Equus caballus SH3PXD2B (SH3 and PX domains 2B)

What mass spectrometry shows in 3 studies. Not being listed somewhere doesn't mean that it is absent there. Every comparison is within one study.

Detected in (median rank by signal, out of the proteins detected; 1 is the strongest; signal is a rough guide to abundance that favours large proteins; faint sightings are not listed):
myofibroblasts: #1100 of 3200 (1 study)
endometrium: #920 of 2000 (1 study)
right atrium: #2200 of 4800 (1 study)
left atrium: #2300 of 4500 (1 study)
right ventricle: #2700 of 4600 (1 study)
left ventricle: #2800 of 4500 (1 study)